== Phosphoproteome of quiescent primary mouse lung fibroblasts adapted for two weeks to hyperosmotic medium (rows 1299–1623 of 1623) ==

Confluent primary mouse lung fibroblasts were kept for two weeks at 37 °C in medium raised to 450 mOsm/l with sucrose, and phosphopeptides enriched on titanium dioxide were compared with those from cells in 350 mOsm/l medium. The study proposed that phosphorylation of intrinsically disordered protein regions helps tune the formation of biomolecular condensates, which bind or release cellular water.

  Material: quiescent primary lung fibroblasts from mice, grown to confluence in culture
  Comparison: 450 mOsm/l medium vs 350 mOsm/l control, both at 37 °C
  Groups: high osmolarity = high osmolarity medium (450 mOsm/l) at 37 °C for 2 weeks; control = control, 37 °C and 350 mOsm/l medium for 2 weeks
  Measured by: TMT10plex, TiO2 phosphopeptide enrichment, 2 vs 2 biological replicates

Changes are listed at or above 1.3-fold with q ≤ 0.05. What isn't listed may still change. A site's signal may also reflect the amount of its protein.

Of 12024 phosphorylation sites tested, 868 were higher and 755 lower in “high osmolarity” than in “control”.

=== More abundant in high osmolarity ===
  Luzp1 S261 [Q8R4U7]	1.4x
  Tgoln2 S220 [Q62314]	1.4x
  Lrrfip1 S614 [Q3UZ39]	1.4x
  Macf1 S3082 and/or S3092 [B1ARU4]	1.4x
  Eif5 S387 and/or S388 [P59325]	1.4x
  Srrm2 S438 [Q8BTI8]	1.4x
  Srrm1 S412 [Q52KI8]	1.4x
  Map3k5 S1036 [O35099]	1.4x
  Niban2 S628 [Q8R1F1]	1.4x
  Atg2b S885 [Q80XK6]	1.4x
  Sec16a S1245 [E9QAT4]	1.4x
  Ppp1r12a S861 [Q9DBR7]	1.4x
  Csrp1 S192 [P97315]	1.4x
  Apba1 S267 [B2RUJ5]	1.4x
  Dusp16 S607 [Q920R2]	1.4x
  Rbm33 S41 [Q9CXK9]	1.4x
  Pum1 S710 [Q80U78]	1.4x
  Ripor1 S748 [Q68FE6]	1.4x
  Mcc S184 [G3UW40]	1.4x
  Vegfa S160 [Q00731]	1.4x
  Anks1 S658 [A0A3B2WAQ7]	1.4x
  Tpmt S34 [O55060]	1.4x
  Abl2 S632 [Q4JIM5]	1.4x
  Mprip S225 [P97434]	1.4x
  Phactr4 S582 [Q501J7]	1.4x
  Ccm2 S393 [Q8K2Y9]	1.4x
  Vapa S214 [Q9WV55]	1.4x
  Map1a S1316 [Q9QYR6]	1.4x
  Camsap2 S1120 [Q8C1B1]	1.4x
  Limch1 T725 [Q3UH68]	1.4x
  1700025G04Rik T121 [Q8K207]	1.4x
  Rb1cc1 S212 [Q9ESK9]	1.4x
  Sptan1 S1217 [P16546]	1.4x
  Ndrg2 S344 [Q9QYG0]	1.4x
  Akap17b S343 [A2A3V1]	1.4x
  Rtn4 S165 [Q99P72]	1.4x
  Kank4 S144 [Q6P9J5]	1.4x
  Stxbp4 S12 [Q9WV89]	1.4x
  Als2 S477 and/or S486 [Q920R0]	1.4x
  Atg2b S240 and/or S255 [Q80XK6]	1.4x
  Zc3h11a S743 [Q6NZF1]	1.4x
  Ahnak S5522 [E9Q616]	1.4x
  Kif13b S1798 [A0A286YCV9]	1.4x
  Cgnl1 S389 [Q6AW69]	1.4x
  Cul5 S34 [Q9D5V5]	1.4x
  Dennd2b Y498 [Q924W7]	1.4x
  Ranbp2 T2341 [Q9ERU9]	1.4x
  Ccdc186 S49 [Q8C9S4]	1.4x
  Acot1 S56 [O55137]	1.4x
  Slc9a1 S776 [Q61165]	1.4x
  Tuba1b S48 [P05213]	1.4x
  Sipa1l2 S1488 [Q80TE4]	1.4x
  Rtn3 S31 [Q9ES97]	1.4x
  Fxr1 S432 [Q61584]	1.4x
  Zfml S1571 [A0A0N4SV80]	1.4x
  Pdlim5 S376 [Q8CI51]	1.4x
  Rmdn3 S46 [Q3UJU9]	1.4x
  Phactr4 S118 [Q501J7]	1.4x
  Irf2bpl S641 [Q8K3X4]	1.4x
  Tjp2 S441 [Q9Z0U1]	1.4x
  Kif1b S1057 [Q60575]	1.4x
  Sipa1l2 S1478 [Q80TE4]	1.4x
  Aplf S344 [Q9D842]	1.4x
  Bcl9l S121 [Q67FY2]	1.4x
  Ahnak2 S138 [F7DBB3]	1.4x
  Prkaa1 S524 and/or S527 [Q5EG47]	1.4x
  Epn2 S173 [Q8CHU3]	1.4x
  Vcl S600 [Q64727]	1.4x
  Pacs2 S319 [Q3V3Q7]	1.4x
  Speg S2447 [Q62407]	1.4x
  Ranbp2 S2576 [Q9ERU9]	1.4x
  Wdr44 S27 [Q6NVE8]	1.4x
  Akap8 S634 [Q9DBR0]	1.4x
  Nck1 T89 [Q99M51]	1.4x
  Septin4 S325 [P28661]	1.4x
  Dlc1 S550 [Q9R0Z9]	1.4x
  Rtn4 S167 [Q99P72]	1.4x
  Fbxo2 S141 [Q80UW2]	1.4x
  Morc2a S614 [Q69ZX6]	1.4x
  Cobll1 S1215 [Q3UMF0]	1.4x
  Uvssa S403 [Q9D479]	1.4x
  Sipa1l2 S1650 [Q80TE4]	1.4x
  Rb1cc1 S229 [Q9ESK9]	1.4x
  Pfkl S775 [P12382]	1.4x
  Cobll1 S794 [Q3UMF0]	1.4x
  Fndc3a S203 [Q8BX90]	1.4x
  Rbm33 S243 [Q9CXK9]	1.4x
  Clasp1 S600 [Q80TV8]	1.4x
  Tnrc18 S917 and/or S921 and/or S925 [Q80WC3]	1.4x
  Mideas S34 [E9Q2I4]	1.4x
  Fmnl3 S174 [Q6ZPF4]	1.4x
  Mast4 S1521 [Q811L6]	1.4x
  Rbm12b2 S279 [Q66JV4]	1.4x
  Brd9 S587 [Q3UQU0]	1.4x
  Cav2 Y19 [Q9WVC3]	1.4x
  Cavin1 S42 [O54724]	1.4x
  Irf2bp1 S66 [Q8R3Y8]	1.4x
  Armcx3 S61 [Q8BHS6]	1.4x
  Upf1 S1102 [Q9EPU0]	1.4x
  Irf2bpl S69 [Q8K3X4]	1.4x
  Cdk13 S341 [Q69ZA1]	1.4x
  Rprd2 S633 [Q6NXI6]	1.4x
  Rab31 S36 [Q921E2]	1.4x
  Mprip S221 [P97434]	1.4x
  Srgap3 S821 [Q812A2]	1.4x
  Pkp4 S335 [Q68FH0]	1.4x
  Spag9 S593 [Q58A65]	1.4x
  Erbb2ip S1324 [B2RUK2]	1.4x
  Dab2 S401 [P98078]	1.4x
  Slc9a1 S707 [Q61165]	1.4x
  Zfp36l2 S416 [P23949]	1.3x
  Rere S656 [Q80TZ9]	1.3x
  Ctnna1 S655 [P26231]	1.3x
  Ptpn13 S261 [Q64512]	1.3x
  Ppp1r12a S870 [Q9DBR7]	1.3x
  Prkar2b S83 and/or S85 [P31324]	1.3x
  Tns3 S844 [Q5SSZ5]	1.3x
  Sash1 S831 [P59808]	1.3x
  Trim3 S427 [Q9R1R2]	1.3x
  Marcksl1 S132 [P28667]	1.3x
  Brpf1 S858 [B2RRD7]	1.3x
  Tmem55b S169 [E0CYE6]	1.3x
  Palm S345 [Q9Z0P4]	1.3x
  Sympk S1260 [Q80X82]	1.3x
  Hnrnpu S247 [Q8VEK3]	1.3x
  Myo5b T1285 [P21271]	1.3x
  Hdgf S128 [P51859]	1.3x
  Mplkip S39 [Q9D011]	1.3x
  Irs2 S1165 [P81122]	1.3x
  Mylk S1801 [Q6PDN3]	1.3x
  Arfgef2 S621 [A2A5R2]	1.3x
  Irs2 S675 [P81122]	1.3x
  Rbm15 S364 [Q0VBL3]	1.3x
  Ptpn14 S811 [Q62130]	1.3x
  Bcor S423 [Q8CGN4]	1.3x
  Pkp4 S280 [Q68FH0]	1.3x
  Impact S137 [O55091]	1.3x
  Cracdl S113 [E9Q3M9]	1.3x
  Slain2 S316 [Q8CI08]	1.3x
  Rbm39 T146 [Q8VH51]	1.3x
  Rab11fip1 S346 [Q9D620]	1.3x
  Rcor2 S213 [Q8C796]	1.3x
  Sash1 S805 [P59808]	1.3x
  Phactr4 S334 [Q501J7]	1.3x
  Mast4 T2551 [Q811L6]	1.3x
  Farp1 S373 [F8VPU2]	1.3x
  Kif1b S1659 [Q60575]	1.3x
  Prrc2a Y1092 [Q7TSC1]	1.3x
  Farp1 S892 [F8VPU2]	1.3x
  Plekha2 S314 [Q9ERS5]	1.3x
  Pacsin3 S341 [Q99JB8]	1.3x
  Mapk12 Y185 [O08911]	1.3x
  Maf1 S75 [Q9D0U6]	1.3x
  Stk4 S320 [Q9JI11]	1.3x
  Marchf7 S545 [Q9WV66]	1.3x
  Foxk1 T422 and/or S427 and/or S431 [P42128]	1.3x
  Slc7a2 S621 [P18581]	1.3x
  Phldb2 S486 [Q8K1N2]	1.3x
  Dcp2 S246 and/or S247 and/or S249 [Q9CYC6]	1.3x
  Ahnak2 S286 [E9PYB0]	1.3x
  Als2 S460 [Q920R0]	1.3x
  Afap1l2 T345 [Q5DTU0]	1.3x
  Mical3 S1187 [Q8CJ19]	1.3x
  Lrrc47 S519 [Q505F5]	1.3x
  Apbb1ip S623 [Q8R5A3]	1.3x
  Akap2 S1043 [F7AA26]	1.3x
  Map1a S667 [Q9QYR6]	1.3x
  Cdk13 S359 and/or S361 [Q69ZA1]	1.3x
  Gprasp1 S626 and/or S629 [Q5U4C1]	1.3x
  Plekho2 S238 [Q8K124]	1.3x
  Gemin8 S181 [Q8BHE1]	1.3x
  Scrib S1284 [Q80U72]	1.3x
  Rab11fip1 S204 [Q9D620]	1.3x
  Osbp S236 [Q3B7Z2]	1.3x
  Klc2 S575 [O88448]	1.3x
  Ppp1r12c S403 [Q3UMT1]	1.3x
  Mprip T382 [P97434]	1.3x
  Dnajc21 S283 [E9Q8D0]	1.3x
  Arhgap23 S619 [Q69ZH9]	1.3x
  Lmna S390 [P48678]	1.3x
  L3mbtl2 S685 and/or S687 [P59178]	1.3x
  Tacc1 S376 [Q6Y685]	1.3x
  Srrm2 S884 [Q8BTI8]	1.3x
  Kif1b T1452 [Q60575]	1.3x
  Fbxo6 S276 [Q9QZN4]	1.3x
  Rb1cc1 S257 and/or S261 [Q9ESK9]	1.3x
  Srpk1 S51 [O70551]	1.3x
  Fv1 S242 [B9VU63]	1.3x
  Thumpd2 S172 [Q9CZB3]	1.3x
  Prrc2c S1221 [Q3TLH4]	1.3x
  Specc1 S810 [Q5SXY1]	1.3x
  Peak1 S786 [Q69Z38]	1.3x
  Ppp1r9b S192 [Q6R891]	1.3x
  Ets2 S309 [P15037]	1.3x
  Ubap1 S146 [Q8BH48]	1.3x
  Tnk2 S772 [O54967]	1.3x
  Specc1 S355 [Q5SXY1]	1.3x
  Lamb1 S1666 [P02469]	1.3x
  Tns3 S686 [Q5SSZ5]	1.3x
  Prrc2c S613 [Q3TLH4]	1.3x
  Smpd3 S287 and/or S299 [Q9JJY3]	1.3x
  Cep170 S494 [Q6A065]	1.3x
  Srrm1 S672 [Q52KI8]	1.3x
  Zc3h14 S309 [Q8BJ05]	1.3x
  Wdr44 S346 [Q6NVE8]	1.3x
  Rbm12b2 S277 [Q66JV4]	1.3x
  Cep350 S874 [E9Q309]	1.3x
  Dcp1a S372 [Q91YD3]	1.3x
  Ctnnd1 S349 [P30999]	1.3x
  Basp1 S173 [Q91XV3]	1.3x
  Ppp1r11 S82 [Q8K1L5]	1.3x
  Stip1 S16 [Q60864]	1.3x
  Eef1g S298 [Q9D8N0]	1.3x
  Srrm2 S886 [Q8BTI8]	1.3x
  Slc4a4 S257 [O88343]	1.3x
  Trip12 S1049 [G5E870]	1.3x
  Ppp1r2 S88 [Q9DCL8]	1.3x
  Ptk2 Y576 [P34152]	1.3x
  Anks1 S882 [A0A3B2WAQ7]	1.3x

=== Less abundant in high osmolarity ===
  Trim33 S1120 [Q99PP7]	1.4x
  Ncor2 S1309 [Q9WU42]	1.4x
  Esyt2 S685 [Q3TZZ7]	1.4x
  Ubn2 S236 [Q80WC1]	1.4x
  Mapk1 T183 [P63085]	1.4x
  Tra2a S82 [Q6PFR5]	1.4x
  Cars1 S102 [Q9ER72]	1.4x
  Kcnb1 S655 [Q03717]	1.4x
  Noc2l S674 [Q9WV70]	1.4x
  Bnip3 T66 [O55003]	1.4x
  Cdr2l S407 [A2A6T1]	1.4x
  Spag9 T217 [Q58A65]	1.4x
  Zcchc8 T495 [Q9CYA6]	1.4x
  Ate1 S166 [Q9Z2A5]	1.4x
  Mkl1 S548 [Q3U1I6]	1.4x
  Tp53bp1 S716 [P70399]	1.3x
  Parp4 S1266 [E9PYK3]	1.3x
  Rab11fip5 S640 [Q8R361]	1.3x
  Tns1 S1062 [E9Q0S6]	1.3x
  Slc4a4 S86 [O88343]	1.3x
  Mapk3 Y205 [Q63844]	1.3x
  Rtn4 S13 [Q99P72]	1.3x
  Thbd S559 [P15306]	1.3x
  Larp1 T626 [Q6ZQ58]	1.3x
  Map2k4 S88 [P47809]	1.3x
  Tnks1bp1 T238 [P58871]	1.3x
  Csrp2bp S202 [E9QA90]	1.3x
  Sfswap S601 [Q3USH5]	1.3x
  Flna S1338 [Q8BTM8]	1.3x
  Cep170 S1188 [Q6A065]	1.3x
  Zfp106 S1358 [E9Q7S1]	1.3x
  Sorbs1 S54 [Q62417]	1.3x
  Bnip3 S79 [O55003]	1.3x
  9430020K01Rik S941 [B7ZN02]	1.3x
  Cltc T394 [Q68FD5]	1.3x
  Afap1 S284 [Q80YS6]	1.3x
  Palld S1004 [Q9ET54]	1.3x
  Supt7l S321 and/or S332 [Q9CZV5]	1.3x
  Pabir1 S140 and/or S144 [Q9DB52]	1.3x
  Lrrc41 S276 [Q8K1C9]	1.3x
  Rai14 S300 [Q9EP71]	1.3x
  Tnip1 S279 [Q9WUU8]	1.3x
  Cir1 S202 [Q9DA19]	1.3x
  Sp3 S565 [O70494]	1.3x
  Rell1 S158 and/or S162 [Q8K2J7]	1.3x
  Ccdc88a S1704 [Q5SNZ0]	1.3x
  Zfp800 Y546 and/or T551 and/or S553 [B7ZMR9]	1.3x
  Ptpn12 S448 [P35831]	1.3x
  Vcam1 S166 [P29533]	1.3x
  Ankrd17 S2055 [Q99NH0]	1.3x
  Myh9 S1340 [Q8VDD5]	1.3x
  Znf652 S100 [Q5DU09]	1.3x
  Matr3 Y597 [Q8K310]	1.3x
  Spp1 S162 [P10923]	1.3x
  Trmt1 S121 [Q3TX08]	1.3x
  Flna S1819 [Q8BTM8]	1.3x
  Sipa1l1 S1412 [Q8C0T5]	1.3x
  Myh10 S1145 [Q61879]	1.3x
  Faf1 T579 [P54731]	1.3x
  Kif21b S1217 [Q9QXL1]	1.3x
  Rfc1 S244 [P35601]	1.3x
  Marcks T143 [P26645]	1.3x
  Tmf1 S340 [B9EKI3]	1.3x
  Mpp6 S106 [B9EHZ5]	1.3x
  Nes S1837 [Q6P5H2]	1.3x
  Mprip T623 [P97434]	1.3x
  Mrps36 S58 [Q9D6T9]	1.3x
  Zfc3h1 S356 [B2RT41]	1.3x
  Bclaf3 S78 and/or S80 [A2AG58]	1.3x
  Stim1 S668 [P70302]	1.3x
  Xrn2 S473 [Q9DBR1]	1.3x
  Tp53bp1 S1755 and/or S1756 [P70399]	1.3x
  Cebpz S629 and/or S641 [P53569]	1.3x
  Akap5 T220 [D3YVF0]	1.3x
  Znhit3 S76 [Q9CQK1]	1.3x
  Ppip5k2 S510 [Q6ZQB6]	1.3x
  Hspb8 S87 [Q9JK92]	1.3x
  Elac2 S797 [Q80Y81]	1.3x
  Dennd4a T1197 [E9Q8V6]	1.3x
  Rpl22l1 S118 [Q9D7S7]	1.3x
  Atf2 S94 [P16951]	1.3x
  Cdc16 S560 [Q8R349]	1.3x
  Hnrnpa0 S68 [Q9CX86]	1.3x
  Tcf20 T1699 [Q9EPQ8]	1.3x
  Reps1 S708 [O54916]	1.3x
  Smarca4 S1536 and/or S1541 [Q3TKT4]	1.3x
  Taf12 S51 [Q8VE65]	1.3x
  Mapk1 Y185 [P63085]	1.3x
  Cdk18 S109 [Q04899]	1.3x
  Wdr7 S935 [Q920I9]	1.3x
  Cep170b S299 [Q80U49]	1.3x
  Stambpl1 S242 [Q76N33]	1.3x
  Rps2 S264 [P25444]	1.3x
  Proser2 S223 [Q8C5R2]	1.3x
  1810009N02Rik S21 [Q9D927]	1.3x
  Map1b S1877 [P14873]	1.3x
  2900026A02Rik S1132 [A0A1B0GR85]	1.3x
  Lsm12 T75 [Q9D0R8]	1.3x
  Rsf1 S1281 [E9PWW9]	1.3x
  Sipa1l3 S1541 [G3X9J0]	1.3x
  Tnip1 S73 [Q9WUU8]	1.3x
  Sync S32 [Q9EPM5]	1.3x
  Larp1 T762 [Q6ZQ58]	1.3x
  Map4 S517 [P27546]	1.3x
  Ubap2l S487 [Q80X50]	1.3x
  Pelp1 S483 [Q9DBD5]	1.3x